Mouse lumbar dorsal root ganglia 98 days after spared nerve injury made in adolescence

Male mice were given a spared nerve injury at four weeks of age, in which the tibial and common peroneal branches of the sciatic nerve are cut. Their L3–L5 dorsal root ganglia were examined 98 days later, long after the acute response, and compared with those of sham-operated mice.

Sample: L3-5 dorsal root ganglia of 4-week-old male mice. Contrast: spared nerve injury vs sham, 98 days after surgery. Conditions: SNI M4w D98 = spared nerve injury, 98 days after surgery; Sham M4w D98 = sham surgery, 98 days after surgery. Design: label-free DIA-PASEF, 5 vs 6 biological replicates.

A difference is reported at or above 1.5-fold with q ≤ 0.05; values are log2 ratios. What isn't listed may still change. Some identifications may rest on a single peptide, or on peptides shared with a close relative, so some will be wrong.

Of 9399 proteins tested, 2 were higher and none lower in “SNI M4w D98” than in “Sham M4w D98”.

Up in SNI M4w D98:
Gap43 Neuromodulin [P06837]	+0.9, 5/5 agree
Vgf Neurosecretory protein VGF [Q0VGU4]	+0.9, 5/5 agree

Two proteins pass the test at this late stage. Gap43, a growth-cone protein of regenerating axons, and Vgf, a neuropeptide precursor induced in injured sensory neurons, are both elevated.